== ZNF385B Zinc finger protein 385B in Homo sapiens ==

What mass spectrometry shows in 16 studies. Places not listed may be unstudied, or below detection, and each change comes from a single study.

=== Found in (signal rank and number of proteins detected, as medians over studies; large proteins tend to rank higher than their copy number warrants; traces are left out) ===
• VCaP cells: no. 2300 of 6300 (2 studies, 2200 to 2300)
• colon cancer cells: no. 2700 of 6100 (1 study)
• HCT116 cells: no. 3600 of 7700 (2 studies, 1800 to 5400)
• LNCaP AI cells: no. 4500 of 6700 (1 study)
• HAP1 cells: no. 5100 of 7800 (4 studies, 3100 to 6000)
• D283 Med cells: no. 6500 of 9600 (1 study)

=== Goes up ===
• nsp15 K290A EndoU mutant vs wild-type SARS-CoV-2 (72 h) [human stem cell-derived lung alveolar type II epithelial cells]: quantified only in K290A 72h (n=3)
• CB039 (24 h) vs DMSO [human HCT-116 colon cancer cells]: 2× (n=4)
• CB093 (24 h) vs DMSO [human HCT-116 colon cancer cells]: 1.5× (n=4)
• DOT1L inhibitor plus EZH2 inhibitor vs DMSO [human SU-DHL-6 diffuse large B cell lymphoma cells]: 1.5× (n=4)

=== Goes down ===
• long-term estrogen-deprived (LTED) vs parental, both serum-starved and unstimulated [human MCF7 breast cancer cells]: quantified only in parental 0 min (n=3)
• long-term estrogen-deprived (LTED) cells in their own estrogen-free medium vs parental cells in normal medium [human MCF7 breast cancer cells]: quantified only in parental (n=3)
• tamoxifen-resistant (TAMR) cells with 4-hydroxytamoxifen vs parental cells in normal medium [human MCF7 breast cancer cells]: quantified only in parental (n=3)
• long-term estrogen deprivation vs parental regular medium [human MCF7 breast cancer cells]: 15× (n=3)
• 1 nM R1881 for 28 h vs DMSO [human VCaP prostate cancer cells after 2 days in hormone-deprived medium]: 2.1× (n=3)